# ANKHD1 (K Homology domain-containing protein) in Sus scrofa

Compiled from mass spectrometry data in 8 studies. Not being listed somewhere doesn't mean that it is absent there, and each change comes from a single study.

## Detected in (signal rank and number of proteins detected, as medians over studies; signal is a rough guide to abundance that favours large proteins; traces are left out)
• anterior pituitary cells	#1900 of 6400 (1 study)
• granulosa cells	#1600 of 4300 (1 study)
• pancreatic ductal organoids	#2700 of 8300 (1 study)
• pancreas	#2500 of 6500 (2 studies)
• cecum	#2200 of 3500 (1 study)
• longissimus dorsi muscle	#3300 of 5100 (1 study)
• pituitary gland	#4400 of 6400 (1 study)